== Proteins of 10-day-old Arabidopsis thaliana seedlings with a normal phenotype (rows 1–349 of 3839) ==

Whole Arabidopsis thaliana seedlings were grown for 10 days on sucrose-supplemented MS agar under long days and ground for shotgun proteomics. They come from the progeny of plants heterozygous for a CRISPR-Cas9 deletion in the P-loop and helix-82 region of 25S ribosomal DNA, mainly in copies on chromosome 4. These are the siblings scored by eye as looking like the unmodified background, which serve as the reference for mutant seedlings with stunted growth.

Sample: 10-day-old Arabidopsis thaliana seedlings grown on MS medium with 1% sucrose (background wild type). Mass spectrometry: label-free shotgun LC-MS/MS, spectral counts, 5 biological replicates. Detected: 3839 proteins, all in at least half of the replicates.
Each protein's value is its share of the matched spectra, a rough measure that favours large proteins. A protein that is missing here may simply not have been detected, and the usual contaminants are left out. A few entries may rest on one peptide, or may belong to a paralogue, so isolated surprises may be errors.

symbol	name	share (ppm)
rbcL	Ribulose bisphosphate carboxylase large chain	11000
RCA	Ribulose bisphosphate carboxylase/oxygenase activase, chloroplastic	8500
atpB	ATP synthase subunit beta, chloroplastic	7200
PGK1	Phosphoglycerate kinase 1, chloroplastic	3900
MS1	5-methyltetrahydropteroyltriglutamate--homocysteine methyltransferase 1	3900
psbB	Photosystem II CP47 reaction center protein	3600
RBCS-3B	Ribulose bisphosphate carboxylase small subunit 3B, chloroplastic	3600
HSP70-1	Heat shock 70 kDa protein 1	3100
GAPC1	Glyceraldehyde-3-phosphate dehydrogenase GAPC1, cytosolic	3100
GAPC2	Glyceraldehyde-3-phosphate dehydrogenase GAPC2, cytosolic	3000
RBCS-1A	Ribulose bisphosphate carboxylase small subunit 1A, chloroplastic	2900
atpA	ATP synthase subunit alpha, chloroplastic	2800
CLPC1	Chaperone protein ClpC1, chloroplastic	2700
CPN60B1	Chaperonin 60 subunit beta 1, chloroplastic	2700
LHCB1.3	Chlorophyll a-b binding protein 1, chloroplastic	2700
LOS1	Elongation factor 2	2700
AT1G29910.1	chlorophyll A/B binding protein 3	2600
TUFA	Elongation factor Tu, chloroplastic	2600
At5g08670	ATP synthase subunit beta-1, mitochondrial	2600
BCA2	Beta carbonic anhydrase 2, chloroplastic	2600
CPN60B2	Chaperonin 60 subunit beta 2, chloroplastic	2600
BCA1	Beta carbonic anhydrase 1, chloroplastic	2500
FBA2	Fructose-bisphosphate aldolase 2, chloroplastic	2500
GLU1	Ferredoxin-dependent glutamate synthase 1, chloroplastic/mitochondrial	2500
HSP90-5	Heat shock protein 90-5, chloroplastic	2400
LHCB5	Chlorophyll a-b binding protein CP26, chloroplastic	2400
TKL-1	Transketolase-1, chloroplastic	2400
MS2	5-methyltetrahydropteroyltriglutamate--homocysteine methyltransferase 2	2200
RBCS-1B	Ribulose bisphosphate carboxylase small subunit 1B, chloroplastic	2200
ENO2	Bifunctional enolase 2/transcriptional activator	2200
FBA1	Fructose-bisphosphate aldolase 1, chloroplastic	2200
At1g56190	Phosphoglycerate kinase 2, chloroplastic	2100
AT2G34430.1	light-harvesting chlorophyll-protein complex II subunit B1	2100
GLO2	Glycolate oxidase 2	2100
FTSH2	ATP-dependent zinc metalloprotease FTSH 2, chloroplastic	2000
GLO1	Glycolate oxidase 1	2000
VHA-A	V-type proton ATPase catalytic subunit A	2000
HSP70-6	Heat shock 70 kDa protein 6, chloroplastic	1900
CPEFG	Elongation factor G, chloroplastic	1900
HSP90-2	Heat shock protein 90-2	1900
CLPC2	Chaperone protein ClpC2, chloroplastic	1900
CPN60A1	Chaperonin 60 subunit alpha 1, chloroplastic	1800
PGK3	Phosphoglycerate kinase 3, cytosolic	1800
HSP90-3	Heat shock protein 90-3	1800
GAPA1	Glyceraldehyde-3-phosphate dehydrogenase GAPA1, chloroplastic	1800
GGAT1	Glutamate--glyoxylate aminotransferase 1	1800
CHLH	Magnesium-chelatase subunit ChlH, chloroplastic	1700
GAPA2	Glyceraldehyde-3-phosphate dehydrogenase GAPA2, chloroplastic	1700
SHM1	Serine hydroxymethyltransferase 1, mitochondrial	1700
MDH1	Malate dehydrogenase 1, cytoplasmic	1700
At1g07920	GTP binding Elongation factor Tu family protein	1700
HSP70-3	Heat shock 70 kDa protein 3	1700
GLDP1	Glycine dehydrogenase (decarboxylating) 1, mitochondrial	1600
BGLU23	Beta-glucosidase 23	1600
GAPB	Glyceraldehyde-3-phosphate dehydrogenase GAPB, chloroplastic	1600
NAI2	TSA1-like protein	1600
CICDH	Cytosolic isocitrate dehydrogenase [NADP]	1600
GRF1	14-3-3-like protein GF14 chi	1600
NIR1	Ferredoxin--nitrite reductase, chloroplastic	1600
PPC2	Phosphoenolpyruvate carboxylase 2	1600
TIC110	Protein TIC110, chloroplastic	1600
FBA8	Fructose-bisphosphate aldolase 8, cytosolic	1600
PREP1	Presequence protease 1, chloroplastic/mitochondrial	1600
PHS2	Alpha-glucan phosphorylase 2, cytosolic	1600
EIF4A1	Eukaryotic initiation factor 4A-1	1600
HSP70-7	Heat shock 70 kDa protein 7, chloroplastic	1600
BIP2	Heat shock 70 kDa protein BIP2	1500
LFNR2	Ferredoxin--NADP reductase, leaf isozyme 2, chloroplastic	1500
TIF4A-2	Eukaryotic initiation factor 4A-2	1500
HSP90-7	Endoplasmin homolog	1500
GLN2	Glutamine synthetase, chloroplastic/mitochondrial	1500
GRF3	14-3-3-like protein GF14 psi	1500
PETs	Polyprotein of EF-Ts, chloroplastic	1500
LHCB2.2	Chlorophyll a-b binding protein 2.2, chloroplastic	1500
At1g32060	Phosphoribulokinase, chloroplastic	1500
BIP1	Heat shock 70 kDa protein BIP1	1500
GRF4	14-3-3-like protein GF14 phi	1500
AGT1	Serine--glyoxylate aminotransferase	1400
PSBP1	Oxygen-evolving enhancer protein 2-1, chloroplastic	1400
AAC1	ADP,ATP carrier protein 1, mitochondrial	1400
SAHH1	Adenosylhomocysteinase 1	1400
LOX2	Lipoxygenase 2, chloroplastic	1400
LHCB2.1	Chlorophyll a-b binding protein 2.1, chloroplastic	1400
LHCB2.4	Chlorophyll a-b binding protein 2.4, chloroplastic	1400
HPR	Glycerate dehydrogenase HPR, peroxisomal	1400
HSP70-9	Heat shock 70 kDa protein 9, mitochondrial	1400
FTSH8	ATP-dependent zinc metalloprotease FTSH 8, chloroplastic	1400
ACT7	Actin-7	1400
FTSH5	ATP-dependent zinc metalloprotease FTSH 5, chloroplastic	1400
HSP70-15	Heat shock 70 kDa protein 15	1400
METK4	S-adenosylmethionine synthase 4	1400
PLDALPHA1	Phospholipase D alpha 1	1400
AT5G62690.1	tubulin beta chain 2	1400
VHA-B1	V-type proton ATPase subunit B1	1400
GLDP2	Glycine dehydrogenase (decarboxylating) 2, mitochondrial	1400
PSBO2	Oxygen-evolving enhancer protein 1-2, chloroplastic	1400
GRF2	14-3-3-like protein GF14 omega	1300
HSP90-4	Heat shock protein 90-4	1300
At1g53240	Malate dehydrogenase 1, mitochondrial	1300
GRF7	14-3-3-like protein GF14 nu	1300
PPC1	Phosphoenolpyruvate carboxylase 1	1300
At2g07698	ATPase, F1 complex, alpha subunit protein	1300
RH3	DEAD-box ATP-dependent RNA helicase 3, chloroplastic	1300
CDC48A	Cell division control protein 48 homolog A	1300
CTIMC	Triosephosphate isomerase, cytosolic	1300
HSP70-4	Heat shock 70 kDa protein 4	1300
GRF5	14-3-3-like protein GF14 upsilon	1300
VHA-B2	V-type proton ATPase subunit B2	1300
CHC2	Clathrin heavy chain 2	1300
CSP41B	Chloroplast stem-loop binding protein of 41 kDa b, chloroplastic	1300
TIG	Trigger factor-like protein TIG, Chloroplastic	1200
GWD1	Alpha-glucan water dikinase 1, chloroplastic	1200
CHC1	Clathrin heavy chain 1	1200
MPA1	Puromycin-sensitive aminopeptidase	1200
TUBB4	Tubulin beta-4 chain	1200
TUBB9	Tubulin beta-9 chain	1200
PBP1	PYK10-binding protein 1	1200
HSP70-14	Heat shock 70 kDa protein 14	1200
TUBB5	Tubulin beta-5 chain	1200
ANN1	Annexin D1	1200
MPPalpha1	Probable mitochondrial-processing peptidase subunit alpha-1, mitochondrial	1200
APX1	L-ascorbate peroxidase 1, cytosolic	1200
At3g15020	Malate dehydrogenase 2, mitochondrial	1200
psbD	Photosystem II D2 protein	1200
LFNR1	Ferredoxin--NADP reductase, leaf isozyme 1, chloroplastic	1200
HSP70-2	Heat shock 70 kDa protein 2	1200
ACT8	Actin-8	1200
PSBO1	Oxygen-evolving enhancer protein 1-1, chloroplastic	1200
PGM1	2,3-bisphosphoglycerate-independent phosphoglycerate mutase 1	1200
At3g55800	Sedoheptulose-1,7-bisphosphatase, chloroplastic	1100
PSBQ1	Oxygen-evolving enhancer protein 3-1, chloroplastic	1100
CPN60	Chaperonin CPN60, mitochondrial	1100
CLPB3	Chaperone protein ClpB3, chloroplastic	1100
PDIL1-1	Protein disulfide isomerase-like 1-1	1100
GRF6	14-3-3-like protein G-BOX factor 14 lambda	1100
AHA2	ATPase 2, plasma membrane-type	1100
RPL1	Large ribosomal subunit protein uL1c	1100
PMDH2	Malate dehydrogenase 2, peroxisomal	1100
JAL34	Jacalin-related lectin 34	1100
PTAC16	Protein PLASTID TRANSCRIPTIONALLY ACTIVE 16, chloroplastic	1100
TUBB1	Tubulin beta-1 chain	1100
CAT2	Catalase-2	1100
psbC	Photosystem II CP43 reaction center protein	1100
At1g57720	Probable elongation factor 1-gamma 2	1100
petA	Cytochrome f	1100
CPN20	20 kDa chaperonin, chloroplastic	1100
FTSH1	ATP-dependent zinc metalloprotease FTSH 1, chloroplastic	1100
METK3	S-adenosylmethionine synthase 3	1000
FBA6	Fructose-bisphosphate aldolase 6, cytosolic	1000
AHA1	ATPase 1, plasma membrane-type	1000
MDAR5	Monodehydroascorbate reductase, chloroplastic/mitochondrial	1000
HSP90-6	Heat shock protein 90-6, mitochondrial	1000
LHCA3	Photosystem I chlorophyll a/b-binding protein 3-1, chloroplastic	1000
LHCA4	Chlorophyll a-b binding protein 4, chloroplastic	1000
GRF10	14-3-3-like protein GF14 epsilon	1000
MPPbeta	Probable mitochondrial-processing peptidase subunit beta, mitochondrial	1000
MTHFR1	Methylenetetrahydrofolate reductase (NADH) 1	1000
AT3G12915.1	Ribosomal protein S5/Elongation factor G/III/V family protein	1000
PGM2	Probable 2,3-bisphosphoglycerate-independent phosphoglycerate mutase 2	1000
PGI1	Glucose-6-phosphate isomerase 1, chloroplastic	1000
CYFBP	Fructose-1,6-bisphosphatase, cytosolic	1000
At2g33210	Chaperonin CPN60-like 1, mitochondrial	1000
RPS8A	Small ribosomal subunit protein eS8z	1000
CPN60B3	Chaperonin 60 subunit beta 3, chloroplastic	1000
CAS	Calcium sensing receptor, chloroplastic	990
At3g58610	Ketol-acid reductoisomerase, chloroplastic	990
ACO2	Aconitate hydratase 2, mitochondrial	990
AT1G15820.1	light harvesting complex photosystem II subunit 6	990
TUBB8	Tubulin beta-8 chain	980
RPP0B	Large ribosomal subunit protein uL10y	970
NSP1	Thiohydroximate-O-sulfate sulfur/sulfate-lyase (nitrile-forming) NSP1	970
RPS1	Small ribosomal subunit protein bS1c	970
ATPC1	ATP synthase gamma chain 1, chloroplastic	960
BAS1	2-Cys peroxiredoxin BAS1, chloroplastic	950
APM1	Aminopeptidase M1	940
GRF8	14-3-3-like protein G-BOX factor 14 kappa	940
TSN1	Ribonuclease TUDOR 1	940
RPS27AA	Ubiquitin-ribosomal protein eS31z fusion protein	940
GGAT2	Glutamate--glyoxylate aminotransferase 2	930
At1g70730	Probable phosphoglucomutase, cytoplasmic 2	930
ISPG	4-hydroxy-3-methylbut-2-en-1-yl diphosphate synthase (ferredoxin), chloroplastic	920
REC2	Protein REDUCED CHLOROPLAST COVERAGE 2	920
RUB2	Ubiquitin-NEDD8-like protein RUB2	920
SAHH2	Adenosylhomocysteinase 2	920
ASP5	Aspartate aminotransferase, chloroplastic	920
ACO3	Aconitate hydratase 3, mitochondrial	920
At3g47520	Malate dehydrogenase, chloroplastic	910
AT5G13420.1	Aldolase-type TIM barrel family protein	910
PPC3	Phosphoenolpyruvate carboxylase 3	910
SAM2	S-adenosylmethionine synthase 2	910
At1g23190	Probable phosphoglucomutase, cytoplasmic 1	900
GDCST	Aminomethyltransferase, mitochondrial	900
TUBB7	Tubulin beta-7 chain	900
LHCB4.2	Chlorophyll a-b binding protein CP29.2, chloroplastic	900
SHM4	Serine hydroxymethyltransferase 4	900
CAT3	Catalase-3	900
UGP2	UTP--glucose-1-phosphate uridylyltransferase 2	890
LPD1	Dihydrolipoyl dehydrogenase 1, mitochondrial	890
MDAR1	Monodehydroascorbate reductase 1, peroxisomal	890
REC1	Protein REDUCED CHLOROPLAST COVERAGE 1	890
GLT1	Glutamate synthase 1 [NADH], chloroplastic	890
OOP	Organellar oligopeptidase A, chloroplastic/mitochondrial	890
OASA1	Cysteine synthase 1	890
CRD1	Magnesium-protoporphyrin IX monomethyl ester [oxidative] cyclase, chloroplastic	890
GLL23	Inactive GDSL esterase/lipase-like protein 23	890
CFBP1	Fructose-1,6-bisphosphatase 1, chloroplastic	880
ALDH11A3	NADP-dependent glyceraldehyde-3-phosphate dehydrogenase	880
PAB2	Polyadenylate-binding protein 2	880
CYP20-3	Peptidyl-prolyl cis-trans isomerase CYP20-3, chloroplastic	870
RGP1	UDP-arabinopyranose mutase 1	870
LHCB4.1	Chlorophyll a-b binding protein CP29.1, chloroplastic	870
TIF3A1	Eukaryotic translation initiation factor 3 subunit A	870
RPS2C	Small ribosomal subunit protein uS5x	860
At2g21870	Probable ATP synthase 24 kDa subunit, mitochondrial	860
At1g09640	Probable elongation factor 1-gamma 1	860
CP31A	31 kDa ribonucleoprotein, chloroplastic	850
CYOP	Probable cytosolic oligopeptidase A	840
DPE2	4-alpha-glucanotransferase DPE2	840
PGMP	Phosphoglucomutase, chloroplastic	830
TIF4A-3	Eukaryotic initiation factor 4A-3	830
MFP1	MAR-binding filament-like protein 1	830
RPI3	Probable ribose-5-phosphate isomerase 3, chloroplastic	830
UGP1	UTP--glucose-1-phosphate uridylyltransferase 1	830
TL29	Thylakoid lumenal 29 kDa protein, chloroplastic	830
ALATS	Alanine--tRNA ligase	820
UBA1	Ubiquitin-activating enzyme E1 1	820
psbA	Photosystem II protein D1	820
At5g06290	2-Cys peroxiredoxin BAS1-like, chloroplastic	820
DXR	1-deoxy-D-xylulose 5-phosphate reductoisomerase, chloroplastic	820
PHS1	Alpha-glucan phosphorylase 1	820
CYP38	Peptidyl-prolyl cis-trans isomerase CYP38, chloroplastic	820
GSA2	Glutamate-1-semialdehyde 2,1-aminomutase 2, chloroplastic	820
CP29B	RNA-binding protein CP29B, chloroplastic	820
At1g04820	tubulin alpha-4 chain	810
TIF3E1	Eukaryotic translation initiation factor 3 subunit E	810
ARP1	Large ribosomal subunit protein uL3z	810
RPL5	Large ribosomal subunit protein uL5c	810
atpE	ATP synthase epsilon chain, chloroplastic	800
PGD3	6-phosphogluconate dehydrogenase, decarboxylating 3, chloroplastic	800
CDC48E	Cell division control protein 48 homolog E	800
ACO1	Aconitate hydratase 1	800
ASP2	Aspartate aminotransferase, cytoplasmic isozyme 1	800
GSA1	Glutamate-1-semialdehyde 2,1-aminomutase 1, chloroplastic	800
TUBA6	Tubulin alpha-6 chain	800
YchF1	Obg-like ATPase 1	800
HSP70-10	Heat shock 70 kDa protein 10, mitochondrial	790
CAC3	Acetyl-coenzyme A carboxylase carboxyl transferase subunit alpha, chloroplastic	790
PGD1	6-phosphogluconate dehydrogenase, decarboxylating 1, chloroplastic	790
CHLI1	Magnesium-chelatase subunit ChlI-1, chloroplastic	790
LHCA2	Photosystem I chlorophyll a/b-binding protein 2, chloroplastic	790
HCF136	Photosystem II stability/assembly factor HCF136, chloroplastic	790
DRP2B	Dynamin-2B	780
RPN1A	26S proteasome non-ATPase regulatory subunit 2 homolog A	780
SAM1	S-adenosylmethionine synthase 1	780
ALDH2C4	Aldehyde dehydrogenase family 2 member C4	780
RPL5B	Large ribosomal subunit protein uL18y	770
OASB	Cysteine synthase, chloroplastic/chromoplastic	770
CARB	Carbamoyl phosphate synthase arginine-specific large chain, chloroplastic	770
CYP74A	Allene oxide synthase, chloroplastic	760
PDIL1-2	Protein disulfide isomerase-like 1-2	760
PRXQ	Peroxiredoxin Q, chloroplastic	760
PED1	3-ketoacyl-CoA thiolase 2, peroxisomal	760
ACT11	Actin-11	750
GRF9	14-3-3-like protein GF14 mu	750
CHLP	Geranylgeranyl diphosphate reductase, chloroplastic	750
RPL5A	Large ribosomal subunit protein uL18z	750
TUBB6	Tubulin beta-6 chain	750
GSTF8	Glutathione S-transferase F8, chloroplastic	740
ADG2	Glucose-1-phosphate adenylyltransferase large subunit 1, chloroplastic	740
SIR	Assimilatory sulfite reductase (ferredoxin), chloroplastic	740
VHA-C	V-type proton ATPase subunit C	740
SECA1	Protein translocase subunit SECA1, chloroplastic	740
RPL9B	Large ribosomal subunit protein uL6z/uL6y	730
TSN2	Ribonuclease TUDOR 2	730
RPS3B	Small ribosomal subunit protein uS3y	730
RPL4A	Large ribosomal subunit protein uL4z	730
IMDH3	3-isopropylmalate dehydrogenase 3, chloroplastic	730
MDAR2	Monodehydroascorbate reductase 2	730
At4g32260	ATPase, F0 complex, subunit B/B', bacterial/chloroplast	720
PGD2	6-phosphogluconate dehydrogenase, decarboxylating 2	720
LTA2	Dihydrolipoyllysine-residue acetyltransferase component 4 of pyruvate dehydrogenase complex, chloroplastic	720
APXS	L-ascorbate peroxidase S, chloroplastic/mitochondrial	720
At2g32240	FUNCTIONS IN: molecular_function unknown	720
AT5G19770.1	tubulin alpha-3	720
HEMC	Porphobilinogen deaminase, chloroplastic	720
At2g31390	Probable fructokinase-1	720
HEMB1	Delta-aminolevulinic acid dehydratase 1, chloroplastic	720
GLYR1	Glyoxylate/succinic semialdehyde reductase 1	720
PGDH1	D-3-phosphoglycerate dehydrogenase 1, chloroplastic	720
PKP1	Plastidial pyruvate kinase 1, chloroplastic	720
At1g09620	Leucine--tRNA ligase, cytoplasmic	710
TPP2	Tripeptidyl-peptidase 2	710
VTE3	2-methyl-6-phytyl-1,4-hydroquinone methyltransferase, chloroplastic	710
RPS3A	Small ribosomal subunit protein uS3z	710
IMDH1	3-isopropylmalate dehydrogenase 1, chloroplastic	710
APS1	ATP sulfurylase 1, chloroplastic	710
PDH2	Pyruvate dehydrogenase E1 component subunit beta-1, mitochondrial	710
P5CSA	Delta-1-pyrroline-5-carboxylate synthase A	710
GEP	Probable glutamyl endopeptidase, chloroplastic	700
AOR	NADPH-dependent alkenal/one oxidoreductase, chloroplastic	700
AXS2	UDP-D-apiose/UDP-D-xylose synthase 2	700
CSP41A	Chloroplast stem-loop binding protein of 41 kDa a, chloroplastic	700
LPD2	Dihydrolipoyl dehydrogenase 2, mitochondrial	700
PSBS	Photosystem II 22 kDa protein, chloroplastic	690
RPL3A	Large ribosomal subunit protein uL3c	690
At1g30230	Elongation factor 1-delta 1	690
XYL1	Alpha-xylosidase 1	690
CHLD	Magnesium-chelatase subunit ChlD, chloroplastic	690
TIM	Triosephosphate isomerase, chloroplastic	690
HEME2	Uroporphyrinogen decarboxylase 2, chloroplastic	690
RPP0C	Large ribosomal subunit protein uL10x	680
At4g23670	Polyketide cyclase/dehydrase and lipid transport superfamily protein	680
PAB8	Polyadenylate-binding protein 8	680
TGG1	Myrosinase 1	680
FFC	Signal recognition particle subunit SRP54, chloroplastic	680
DAP	LL-diaminopimelate aminotransferase, chloroplastic	680
ATPD	ATP synthase subunit delta, chloroplastic	680
CURT1A	Protein CURVATURE THYLAKOID 1A, chloroplastic	670
At4g34450	Coatomer subunit gamma	670
psaD1	Photosystem I reaction center subunit II-1, chloroplastic	670
At4g22670	FAM10 family protein At4g22670	670
SHM2	Serine hydroxymethyltransferase 2, mitochondrial	670
RPT4A	26S proteasome regulatory subunit 10B homolog A	670
RPS3AB	Small ribosomal subunit protein eS1y	670
FBA5	Fructose-bisphosphate aldolase 5, cytosolic	670
At2g20360	NADH dehydrogenase [ubiquinone] 1 alpha subcomplex subunit 9, mitochondrial	670
PKP2	Plastidial pyruvate kinase 2	670
CCT1	T-complex protein 1 subunit alpha	660
ESM1	GDSL esterase/lipase ESM1	660
ADK1	Adenosine kinase 1	660
AXS1	UDP-D-apiose/UDP-D-xylose synthase 1	660
ADK2	Adenosine kinase 2	660
AT1G10630.1	ADP-ribosylation factor A1F	660
THFS	Formate--tetrahydrofolate ligase	650
SVR3	Putative elongation factor TypA-like SVR3, chloroplastic	650
AAE3	Oxalate--CoA ligase	640
At2g21390	Coatomer subunit alpha-2	640
RBG7	Glycine-rich RNA-binding protein 7	640
RPS2A	Small ribosomal subunit protein uS5z	640
RHM1	Trifunctional UDP-glucose 4,6-dehydratase/UDP-4-keto-6-deoxy-D-glucose 3,5-epimerase/UDP-4-keto-L-rhamnose-reductase RHM1	640
RPL4D	Large ribosomal subunit protein uL4y	640
GLL22	GDSL esterase/lipase 22	640
GSTF9	Glutathione S-transferase F9	640
IMDH2	3-isopropylmalate dehydrogenase 2, chloroplastic	630
DRP2A	Dynamin-2A	630
GATB	Glutamyl-tRNA(Gln) amidotransferase subunit B, chloroplastic/mitochondrial	630
RPS4D	Small ribosomal subunit protein eS4x	630
CCT5	T-complex protein 1 subunit epsilon	630
CP29A	29 kDa ribonucleoprotein, chloroplastic	630

Rubisco large subunit and Rubisco activase lead the list, followed by chloroplast ATP synthase, Calvin–Benson cycle enzymes, light-harvesting chlorophyll-binding proteins and plastid chaperonins. This is typical of green tissue. Photorespiratory enzymes such as glycolate oxidases 1 and 2, glutamate–glyoxylate aminotransferase 1 and mitochondrial serine hydroxymethyltransferase 1 also rank highly. Because the seedlings were sorted by appearance, this group may include some heterozygous carriers of the deletion with only a mild phenotype.